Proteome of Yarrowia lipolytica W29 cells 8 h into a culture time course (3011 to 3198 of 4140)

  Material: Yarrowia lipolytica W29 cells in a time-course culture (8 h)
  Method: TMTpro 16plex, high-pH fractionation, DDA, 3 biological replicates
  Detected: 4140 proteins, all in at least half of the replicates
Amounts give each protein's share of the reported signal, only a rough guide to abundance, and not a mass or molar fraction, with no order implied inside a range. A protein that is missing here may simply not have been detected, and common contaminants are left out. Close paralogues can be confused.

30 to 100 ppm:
Gene or accession	Description
CRF1	Note:Similar to CRF1 Copper resistance protein CRF1 (Yarrowia lipolytica (strain CLIB 122 / E 150))
CWC26	Note:Similar to CWC26 Pre-mRNA-splicing factor CWC26 (Yarrowia lipolytica (strain CLIB 122 / E 150))
ERG27	Note:Similar to ERG27 3-keto-steroid reductase (Yarrowia lipolytica (strain CLIB 122 / E 150))
HSV2	Note:Similar to HSV2 SVP1-like protein 2 (Yarrowia lipolytica (strain CLIB 122 / E 150))
MED19	Note:Similar to ROX3 Mediator of RNA polymerase II transcription subunit 19 (Yarrowia lipolytica (strain CLIB 122 / E 150))
nip7	Note:Similar to NIP7 60S ribosome subunit biogenesis protein NIP7 (Saccharomyces cerevisiae (strain ATCC 204508 / S288c))
SRB5	Note:Similar to SRB5 Mediator of RNA polymerase II transcription subunit 18 (Yarrowia lipolytica (strain CLIB 122 / E 150))
TFB3	Note:Similar to TFB3 RNA polymerase II transcription factor B subunit 3 (Yarrowia lipolytica (strain CLIB 122 / E 150))
TRP1	
YALI_ATCC20460_A000370.1	Note:Similar to ZRT3 Zinc-regulated transporter 3 (Saccharomyces cerevisiae (strain ATCC 204508 / S288c))
YALI_ATCC20460_A003550.1	Note:Similar to KEL3 Kelch repeat-containing protein 3 (Saccharomyces cerevisiae (strain ATCC 204508 / S288c))
YALI_ATCC20460_A004060.1	Note:Similar to ATG4 Probable cysteine protease ATG4 (Yarrowia lipolytica (strain CLIB 122 / E 150))
YALI_ATCC20460_A005740.1	Note:Similar to CWC27 Peptidyl-prolyl isomerase CWC27 (Yarrowia lipolytica (strain CLIB 122 / E 150))
YALI_ATCC20460_B000810.1	Note:Protein of unknown function
YALI_ATCC20460_B001190.1	Note:Similar to PAM17 Presequence translocated-associated motor subunit PAM17, mitochondrial (Yarrowia lipolytica (strain CLIB 122 / E 150))
YALI_ATCC20460_B002080.1	Note:Protein of unknown function
YALI_ATCC20460_B002280.1	Note:Similar to UGO1 Mitochondrial fusion and transport protein UGO1 (Saccharomyces cerevisiae (strain ATCC 204508 / S288c))
YALI_ATCC20460_B002760.1	Note:Similar to IAH1 Isoamyl acetate-hydrolyzing esterase (Saccharomyces cerevisiae (strain ATCC 204508 / S288c))
YALI_ATCC20460_B003860.1	Note:Protein of unknown function
YALI_ATCC20460_B003950.1	Note:Protein of unknown function
YALI_ATCC20460_B004700.1	Note:Protein of unknown function
YALI_ATCC20460_B004950.1	Note:Protein of unknown function
YALI_ATCC20460_B006100.1	Note:Similar to DNAJC21 DnaJ homolog subfamily C member 21 (Bos taurus)
YALI_ATCC20460_B006360.1	Note:Protein of unknown function
YALI_ATCC20460_B006590.1	Note:Protein of unknown function
YALI_ATCC20460_B006710.1	Note:Similar to AIM25 Altered inheritance rate of mitochondria protein 25 (Saccharomyces cerevisiae (strain ATCC 204508 / S288c))
YALI_ATCC20460_B006820.1	Note:Protein of unknown function
YALI_ATCC20460_B007860.1	Note:Similar to sry1 Serine racemase (Schizosaccharomyces pombe (strain 972 / ATCC 24843))
YALI_ATCC20460_B008540.1	Note:Similar to sap114 Pre-mRNA-splicing factor sap114 (Schizosaccharomyces pombe (strain 972 / ATCC 24843))
YALI_ATCC20460_B008920.1	Note:Protein of unknown function
YALI_ATCC20460_B009550.1	Note:Similar to VTC1 Vacuolar transporter chaperone complex subunit 1 (Saccharomyces cerevisiae (strain ATCC 204508 / S288c))
YALI_ATCC20460_C000380.1	Note:Similar to SPBC3D6.12 Uncharacterized WD repeat-containing protein C3D6.12 (Schizosaccharomyces pombe (strain 972 / ATCC 24843))
YALI_ATCC20460_C001090.1	Note:Protein of unknown function
YALI_ATCC20460_C001110.1	Note:Similar to BIG1 Protein BIG1 (Eremothecium gossypii (strain ATCC 10895 / CBS 109.51 / FGSC 9923 / NRRL Y-1056))
YALI_ATCC20460_C002880.1	Note:Similar to GDT1 Divalent cation/proton antiporter GDT1 (Saccharomyces cerevisiae (strain ATCC 204508 / S288c))
YALI_ATCC20460_C003200.1	Note:Similar to MAK16 Protein MAK16 (Saccharomyces cerevisiae (strain ATCC 204508 / S288c))
YALI_ATCC20460_C005500.1	Note:Similar to HFI1 Transcriptional coactivator HFI1/ADA1 (Saccharomyces cerevisiae (strain ATCC 204508 / S288c))
YALI_ATCC20460_C006130.1	Note:Similar to cyp15 Peptidyl-prolyl cis-trans isomerase cyp15 (Rhizopus delemar (strain RA 99-880 / ATCC MYA-4621 / FGSC 9543 / NRRL 43880))
YALI_ATCC20460_C008090.1	Note:Protein of unknown function
YALI_ATCC20460_C008720.1	Note:Similar to Tbc1d5 TBC1 domain family member 5 (Mus musculus)
YALI_ATCC20460_D001200.1	Note:Similar to xdj1 DnaJ protein homolog xdj1 (Schizosaccharomyces pombe (strain 972 / ATCC 24843))
YALI_ATCC20460_D001480.1	Note:Protein of unknown function
YALI_ATCC20460_D003980.1	Note:Similar to RCM1 25S rRNA (cytosine(2278)-C(5))-methyltransferase (Saccharomyces cerevisiae (strain ATCC 204508 / S288c))
YALI_ATCC20460_D005320.1	Note:Protein of unknown function
YALI_ATCC20460_D005880.1	Note:Protein of unknown function
YALI_ATCC20460_D006400.1	Note:Protein of unknown function
YALI_ATCC20460_D006610.1	Note:Protein of unknown function
YALI_ATCC20460_D007300.1	Note:Similar to srp102 Signal recognition particle receptor subunit beta (Schizosaccharomyces pombe (strain 972 / ATCC 24843))
YALI_ATCC20460_D007510.1	Note:Similar to ISC1 Inositol phosphosphingolipids phospholipase C (Saccharomyces cerevisiae (strain ATCC 204508 / S288c))
YALI_ATCC20460_D008660.1	Note:Similar to rhp7 DNA repair protein rhp7 (Schizosaccharomyces pombe (strain 972 / ATCC 24843))
YALI_ATCC20460_D009120.1	Note:Similar to UTP20 U3 small nucleolar RNA-associated protein 20 (Saccharomyces cerevisiae (strain ATCC 204508 / S288c))
YALI_ATCC20460_D009970.1	Note:Similar to YNL320W Uncharacterized membrane protein YNL320W (Saccharomyces cerevisiae (strain ATCC 204508 / S288c))
YALI_ATCC20460_D010300.1	Note:Protein of unknown function
YALI_ATCC20460_D010420.1	Note:Similar to ATG1 Serine/threonine-protein kinase ATG1 (Yarrowia lipolytica (strain CLIB 122 / E 150))
YALI_ATCC20460_D010430.1	Note:Similar to SPAC823.07 Protein PER1 homolog (Schizosaccharomyces pombe (strain 972 / ATCC 24843))
YALI_ATCC20460_D011190.1	Note:Protein of unknown function
YALI_ATCC20460_E000640.1	Note:Protein of unknown function
YALI_ATCC20460_E001180.1	Note:Similar to Y14 RNA-binding protein Y14 (Arabidopsis thaliana)
YALI_ATCC20460_E001630.1	Note:Protein of unknown function
YALI_ATCC20460_E003780.1	Note:Similar to SPBC725.05c Uncharacterized pyrophosphatase/phosphodiesterase C725.05c (Schizosaccharomyces pombe (strain 972 / ATCC 24843))
YALI_ATCC20460_E004140.1	Note:Protein of unknown function
YALI_ATCC20460_E005210.1	Note:Similar to choC Phosphatidyl-N-methylethanolamine N-methyltransferase (Emericella nidulans (strain FGSC A4 / ATCC 38163 / CBS 112.46 / NRRL 194 / M139))
YALI_ATCC20460_E007970.1	Note:Similar to bdp1 Transcription factor TFIIIB component B'' (Schizosaccharomyces pombe (strain 972 / ATCC 24843))
YALI_ATCC20460_E008700.1	Note:Similar to SPAC823.11 Dihydrosphingosine 1-phosphate phosphatase C823.11 (Schizosaccharomyces pombe (strain 972 / ATCC 24843))
YALI_ATCC20460_E009600.1	Note:Similar to FCF1 rRNA-processing protein FCF1 (Saccharomyces cerevisiae (strain ATCC 204508 / S288c))
YALI_ATCC20460_E009620.1	Note:Similar to SPAC3H8.02 CRAL-TRIO domain-containing protein C3H8.02 (Schizosaccharomyces pombe (strain 972 / ATCC 24843))
YALI_ATCC20460_E010640.1	Note:Protein of unknown function
YALI_ATCC20460_E010860.1	Note:Similar to MIL1 Probable lipase MIL1 (Saccharomyces cerevisiae (strain ATCC 204508 / S288c))
YALI_ATCC20460_E010960.1	Note:Protein of unknown function
YALI_ATCC20460_E012670.1	Note:Similar to PHO91 Low-affinity phosphate transporter PHO91 (Saccharomyces cerevisiae (strain ATCC 204508 / S288c))
YALI_ATCC20460_E013320.1	Note:Protein of unknown function
YALI_ATCC20460_E014380.1	Note:Similar to SPCC1020.13c Probable phospholipase C1020.13c (Schizosaccharomyces pombe (strain 972 / ATCC 24843))
YALI_ATCC20460_F000220.1	Note:Protein of unknown function
YALI_ATCC20460_F000480.1	Note:Protein of unknown function
YALI_ATCC20460_F000490.1	Note:Similar to NEO1 Phospholipid-transporting ATPase NEO1 (Saccharomyces cerevisiae (strain ATCC 204508 / S288c))
YALI_ATCC20460_F000590.1	Note:Similar to YPR011C Uncharacterized mitochondrial carrier YPR011C (Saccharomyces cerevisiae (strain ATCC 204508 / S288c))
YALI_ATCC20460_F000780.1	Note:Similar to PKAR cAMP-dependent protein kinase regulatory subunit (Blastocladiella emersonii)
YALI_ATCC20460_F001050.1	Note:Protein of unknown function
YALI_ATCC20460_F001260.1	Note:Similar to SPBC1703.11 OPA3-like protein (Schizosaccharomyces pombe (strain 972 / ATCC 24843))
YALI_ATCC20460_F002590.1	Note:Protein of unknown function
YALI_ATCC20460_F002740.1	Note:Similar to SPAP8A3.06 Splicing factor U2AF 23 kDa subunit (Schizosaccharomyces pombe (strain 972 / ATCC 24843))
YALI_ATCC20460_F003710.1	Note:Protein of unknown function
YALI_ATCC20460_F004220.1	Note:Protein of unknown function
YALI_ATCC20460_F004530.1	Note:Protein of unknown function
YALI_ATCC20460_F004790.1	Note:Protein of unknown function
YALI_ATCC20460_F004840.1	Note:Similar to SFP1 Transcription factor SFP1 (Saccharomyces cerevisiae (strain ATCC 204508 / S288c))
YALI_ATCC20460_F005400.1	Note:Protein of unknown function
YALI_ATCC20460_F005870.1	Note:Similar to KCS1 Inositol hexakisphosphate kinase 1 (Saccharomyces cerevisiae (strain ATCC 204508 / S288c))
YALI_ATCC20460_F006090.1	Note:Protein of unknown function
YALI_ATCC20460_F008520.1	Note:Similar to SPBC1604.06c Uncharacterized protein C1604.06c (Schizosaccharomyces pombe (strain 972 / ATCC 24843))
YALI_ATCC20460_F008970.1	Note:Similar to ATG44 Mitofissin (Saccharomyces cerevisiae (strain ATCC 204508 / S288c))
YALI_ATCC20460_F009930.1	Note:Similar to its3 Phosphatidylinositol 4-phosphate 5-kinase its3 (Schizosaccharomyces pombe (strain 972 / ATCC 24843))
YALI_ATCC20460_F010240.1	Note:Protein of unknown function
YALI_ATCC20460_F011180.1	Note:Similar to prp39 Pre-mRNA-processing factor 39 (Schizosaccharomyces pombe (strain 972 / ATCC 24843))
YALI_ATCC20460_F012090.1	Note:Similar to fft2 ATP-dependent helicase fft2 (Schizosaccharomyces pombe (strain 972 / ATCC 24843))
YALI_ATCC20460_F012640.1	Note:Similar to TRF5 Poly(A) RNA polymerase protein 1 (Saccharomyces cerevisiae (strain ATCC 204508 / S288c))
YOS9	Note:Similar to YOS9 Protein OS-9 homolog (Yarrowia lipolytica (strain CLIB 122 / E 150))

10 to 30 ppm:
Gene or accession	Name
BOS1	Note:Similar to BOS1 Protein transport protein BOS1 (Yarrowia lipolytica (strain CLIB 122 / E 150))
PRP5	Note:Similar to PRP5 Pre-mRNA-processing ATP-dependent RNA helicase PRP5 (Yarrowia lipolytica (strain CLIB 122 / E 150))
RCF1	Note:Similar to RCF1 Respiratory supercomplex factor 1, mitochondrial (Yarrowia lipolytica (strain CLIB 122 / E 150))
SEC11	Note:Similar to SEC11 Signal peptidase complex catalytic subunit SEC11 (Yarrowia lipolytica (strain CLIB 122 / E 150))
UBC2	Note:Similar to UBC2 Ubiquitin-conjugating enzyme E2 2 (Yarrowia lipolytica (strain CLIB 122 / E 150))
YALI_ATCC20460_A000600.1	Note:Protein of unknown function
YALI_ATCC20460_A001020.1	Note:Similar to HUB1 Ubiquitin-like modifier HUB1 (Debaryomyces hansenii (strain ATCC 36239 / CBS 767 / BCRC 21394 / JCM 1990 / NBRC 0083 / IGC 2968))
YALI_ATCC20460_A001110.1	Note:Similar to syb1 Synaptobrevin homolog 1 (Schizosaccharomyces pombe (strain 972 / ATCC 24843))
YALI_ATCC20460_A003120.1	Note:Similar to fol3 Probable dihydrofolate synthetase (Schizosaccharomyces pombe (strain 972 / ATCC 24843))
YALI_ATCC20460_A004160.1	Note:Protein of unknown function
YALI_ATCC20460_A004300.1	Note:Protein of unknown function
YALI_ATCC20460_A004660.1	Note:Protein of unknown function
YALI_ATCC20460_A006400.1	Note:Protein of unknown function
YALI_ATCC20460_B000940.1	Note:Similar to PIK1 Phosphatidylinositol 4-kinase PIK1 (Saccharomyces cerevisiae (strain ATCC 204508 / S288c))
YALI_ATCC20460_B001490.1	Note:Similar to MXR1 Peptide methionine sulfoxide reductase (Saccharomyces cerevisiae (strain ATCC 204508 / S288c))
YALI_ATCC20460_B002290.1	Note:Protein of unknown function
YALI_ATCC20460_B004290.1	Note:Protein of unknown function
YALI_ATCC20460_B007760.1	Note:Similar to pof6 F-box protein pof6 (Schizosaccharomyces pombe (strain 972 / ATCC 24843))
YALI_ATCC20460_B007780.1	Note:Protein of unknown function
YALI_ATCC20460_B008040.1	Note:Protein of unknown function
YALI_ATCC20460_B008710.1	Note:Similar to CDC4 Cell division control protein 4 (Candida albicans)
YALI_ATCC20460_B009250.1	Note:Protein of unknown function
YALI_ATCC20460_C000040.1	Note:Similar to sst2 AMSH-like protease sst2 (Schizosaccharomyces pombe (strain 972 / ATCC 24843))
YALI_ATCC20460_C000670.1	Note:Similar to pi4k2a Phosphatidylinositol 4-kinase type 2-alpha (Danio rerio)
YALI_ATCC20460_C001220.1	Note:Similar to MPC3 Mitochondrial pyruvate carrier 3 (Saccharomyces cerevisiae (strain ATCC 204508 / S288c))
YALI_ATCC20460_C001280.1	Note:Similar to PTC1 Protein phosphatase 2C homolog 1 (Saccharomyces cerevisiae (strain ATCC 204508 / S288c))
YALI_ATCC20460_C001640.1	Note:Protein of unknown function
YALI_ATCC20460_C004630.1	Note:Similar to RNT1 Ribonuclease 3 (Saccharomyces cerevisiae (strain ATCC 204508 / S288c))
YALI_ATCC20460_C005180.1	Note:Protein of unknown function
YALI_ATCC20460_C005610.1	Note:Similar to SPAC4G9.04c Uncharacterized protein C4G9.04c (Schizosaccharomyces pombe (strain 972 / ATCC 24843))
YALI_ATCC20460_C006430.1	Note:Similar to RAV1 Regulator of V-ATPase in vacuolar membrane protein 1 (Saccharomyces cerevisiae (strain ATCC 204508 / S288c))
YALI_ATCC20460_C007170.1	Note:Similar to RER2 Dehydrodolichyl diphosphate synthase complex subunit RER2 (Saccharomyces cerevisiae (strain ATCC 204508 / S288c))
YALI_ATCC20460_C007880.1	Note:Similar to NCR1 NPC intracellular sterol transporter 1-related protein 1 (Saccharomyces cerevisiae (strain ATCC 204508 / S288c))
YALI_ATCC20460_C008920.1	Note:Similar to ELP2 Elongator complex protein 2 (Saccharomyces cerevisiae (strain ATCC 204508 / S288c))
YALI_ATCC20460_D000660.1	Note:Protein of unknown function
YALI_ATCC20460_D002120.1	Note:Similar to uxs1 UDP-glucuronic acid decarboxylase 1 (Danio rerio)
YALI_ATCC20460_D002360.1	Note:Similar to fabG 3-oxoacyl-[acyl-carrier-protein] reductase FabG (Chlamydia trachomatis serovar D (strain ATCC VR-885 / DSM 19411 / UW-3/Cx))
YALI_ATCC20460_D002730.1	Note:Similar to SKI6 Exosome complex component SKI6 (Saccharomyces cerevisiae (strain ATCC 204508 / S288c))
YALI_ATCC20460_D002980.1	Note:Similar to DDL FHA domain-containing protein DDL (Arabidopsis thaliana)
YALI_ATCC20460_D003010.1	Note:Similar to SIW14 Inositol diphosphatase SIW14 (Saccharomyces cerevisiae (strain ATCC 204508 / S288c))
YALI_ATCC20460_D004950.1	Note:Similar to VPS30 Vacuolar protein sorting-associated protein 30 (Gibberella zeae (strain ATCC MYA-4620 / CBS 123657 / FGSC 9075 / NRRL 31084 / PH-1))
YALI_ATCC20460_D005480.1	Note:Similar to VTC5 Vacuole transporter chaperone complex subunit 5 (Saccharomyces cerevisiae (strain ATCC 204508 / S288c))
YALI_ATCC20460_D007360.1	Note:Protein of unknown function
YALI_ATCC20460_D007880.1	Note:Protein of unknown function
YALI_ATCC20460_D008910.1	Note:Similar to STU1 Protein STU1 (Yarrowia lipolytica (strain CLIB 122 / E 150))
YALI_ATCC20460_D009070.1	Note:Similar to RPC11 DNA-directed RNA polymerase III subunit RPC10 (Saccharomyces cerevisiae (strain ATCC 204508 / S288c))
YALI_ATCC20460_D010090.1	Note:Protein of unknown function
YALI_ATCC20460_D010440.1	Note:Similar to SPBC4B4.01c Pantothenate kinase (Schizosaccharomyces pombe (strain 972 / ATCC 24843))
YALI_ATCC20460_D010510.1	Note:Protein of unknown function
YALI_ATCC20460_E000270.1	Note:Protein of unknown function
YALI_ATCC20460_E001430.1	Note:Similar to alg3 Dol-P-Man:Man(5)GlcNAc(2)-PP-Dol alpha-1,3-mannosyltransferase (Schizosaccharomyces pombe (strain 972 / ATCC 24843))
YALI_ATCC20460_E001940.1	Note:Similar to lvs1 Beige protein homolog 1 (Schizosaccharomyces pombe (strain 972 / ATCC 24843))
YALI_ATCC20460_E002550.1	Note:Protein of unknown function
YALI_ATCC20460_E004160.1	Note:Similar to COX11 Cytochrome c oxidase assembly protein COX11, mitochondrial (Saccharomyces cerevisiae (strain ATCC 204508 / S288c))
YALI_ATCC20460_E004570.1	Note:Similar to usp101 U1 small nuclear ribonucleoprotein 70 kDa homolog (Schizosaccharomyces pombe (strain 972 / ATCC 24843))
YALI_ATCC20460_E004900.1	Note:Similar to Arl8a ADP-ribosylation factor-like protein 8A (Mus musculus)
YALI_ATCC20460_E005180.1	Note:Similar to YJR142W Uncharacterized protein YJR142W (Saccharomyces cerevisiae (strain ATCC 204508 / S288c))
YALI_ATCC20460_E005800.1	Note:Similar to YGL082W Uncharacterized protein YGL082W (Saccharomyces cerevisiae (strain ATCC 204508 / S288c))
YALI_ATCC20460_E007350.1	Note:Similar to MSE1 Glutamate--tRNA ligase, mitochondrial (Saccharomyces cerevisiae (strain ATCC 204508 / S288c))
YALI_ATCC20460_E008010.1	Note:Similar to Psmd9 26S proteasome non-ATPase regulatory subunit 9 (Mus musculus)
YALI_ATCC20460_E008560.1	Note:Similar to CKB1 Casein kinase II subunit beta (Candida albicans)
YALI_ATCC20460_E008580.1	Note:Protein of unknown function
YALI_ATCC20460_E008630.1	Note:Similar to FLC1 Flavin carrier protein 1 (Saccharomyces cerevisiae (strain ATCC 204508 / S288c))
YALI_ATCC20460_E008880.1	Note:Similar to SPBC1711.03 ER membrane protein complex subunit 3 (Schizosaccharomyces pombe (strain 972 / ATCC 24843))
YALI_ATCC20460_E010050.1	Note:Similar to ATG3 Autophagy-related protein 3 (Yarrowia lipolytica (strain CLIB 122 / E 150))
YALI_ATCC20460_E013530.1	Note:Similar to YPL109C ABC1 family protein YPL109C, mitochondrial (Saccharomyces cerevisiae (strain ATCC 204508 / S288c))
YALI_ATCC20460_E013850.1	Note:Similar to SUN41 Secreted beta-glucosidase SUN41 (Candida albicans (strain SC5314 / ATCC MYA-2876))
YALI_ATCC20460_F000810.1	Note:Similar to creB Probable ubiquitin carboxyl-terminal hydrolase creB (Aspergillus oryzae (strain ATCC 42149 / RIB 40))
YALI_ATCC20460_F001860.1	Note:Similar to Vps33a Vacuolar protein sorting-associated protein 33A (Rattus norvegicus)
YALI_ATCC20460_F002600.1	Note:Protein of unknown function
YALI_ATCC20460_F002680.1	Note:Similar to RPA43 DNA-directed RNA polymerase I subunit RPA43 (Saccharomyces cerevisiae (strain ATCC 204508 / S288c))
YALI_ATCC20460_F002810.1	Note:Similar to LAG1 Sphingosine N-acyltransferase LAG1 (Saccharomyces cerevisiae (strain YJM789))
YALI_ATCC20460_F003370.1	Note:Protein of unknown function
YALI_ATCC20460_F004850.1	Note:Protein of unknown function
YALI_ATCC20460_F005430.1	Note:Similar to SPAC19A8.11c Uncharacterized protein C19A8.11c (Schizosaccharomyces pombe (strain 972 / ATCC 24843))
YALI_ATCC20460_F005560.1	Note:Similar to rga1 Rho-type GTPase-activating protein 1 (Schizosaccharomyces pombe (strain 972 / ATCC 24843))
YALI_ATCC20460_F005980.1	Note:Protein of unknown function
YALI_ATCC20460_F007230.1	Note:Similar to IMP3 U3 small nucleolar ribonucleoprotein protein IMP3 (Saccharomyces cerevisiae (strain ATCC 204508 / S288c))
YALI_ATCC20460_F007360.1	Note:Similar to COG3 Conserved oligomeric Golgi complex subunit 3 (Saccharomyces cerevisiae (strain ATCC 204508 / S288c))
YALI_ATCC20460_F008210.1	Note:Similar to ALE1 Lysophospholipid acyltransferase (Saccharomyces cerevisiae (strain ATCC 204508 / S288c))
YALI_ATCC20460_F008600.1	Note:Similar to UTP30 Ribosome biogenesis protein UTP30 (Saccharomyces cerevisiae (strain ATCC 204508 / S288c))
YALI_ATCC20460_F008710.1	Note:Similar to IKI3 Elongator complex protein 1 (Saccharomyces cerevisiae (strain ATCC 204508 / S288c))
YALI_ATCC20460_F009310.1	Note:Protein of unknown function
YALI_ATCC20460_F009320.1	Note:Similar to CSC1 Calcium permeable stress-gated cation channel 1 (Saccharomyces cerevisiae (strain ATCC 204508 / S288c))
YALI_ATCC20460_F009420.1	Note:Protein of unknown function
YALI_ATCC20460_F009740.1	Note:Similar to HAP2 Transcriptional activator HAP2 (Kluyveromyces lactis (strain ATCC 8585 / CBS 2359 / DSM 70799 / NBRC 1267 / NRRL Y-1140 / WM37))
YALI_ATCC20460_F011900.1	Note:Protein of unknown function
YALI_ATCC20460_F012060.1	Note:Protein of unknown function
YALI_ATCC20460_F012490.1	Note:Protein of unknown function
YALI_ATCC20460_F012600.1	Note:Protein of unknown function
YALI_ATCC20460_F012970.1	Note:Protein of unknown function